**40S ribosomal protein S15 (PF3D7_1358800), Plasmodium falciparum**

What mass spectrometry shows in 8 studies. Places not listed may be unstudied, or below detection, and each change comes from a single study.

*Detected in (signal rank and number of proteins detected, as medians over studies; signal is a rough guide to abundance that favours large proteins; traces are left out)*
- gametocytes — no. 66 of 4300 (1 study)
- asexual blood stage (Plasmodium falciparum with Homo sapiens) — no. 78 of 5900 (1 study)
- cultured cells — no. 170 of 3500 (3 studies, 39 to 450)
- cultured cells (Plasmodium falciparum with Homo sapiens) — no. 150 of 2500 (1 study)
- stage V gametocytes — no. 230 of 2300 (1 study)

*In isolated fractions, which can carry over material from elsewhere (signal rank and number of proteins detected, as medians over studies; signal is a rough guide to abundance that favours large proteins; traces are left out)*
- gametocytes, 35-45% sucrose fraction — no. 380 of 1700 (1 study)
- gametocytes, 45-60% sucrose fraction — no. 400 of 1700 (1 study)
- gametocytes, 25-35% sucrose fraction — no. 440 of 1600 (1 study)

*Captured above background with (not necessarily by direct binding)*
- anti-GFP immunoprecipitates from soluble extracts of Plasmodium falciparum 3D7 late trophozoites and schizonts; GEXP15-HA-GFP IP vs parental strain IP: 4.1x (n=3)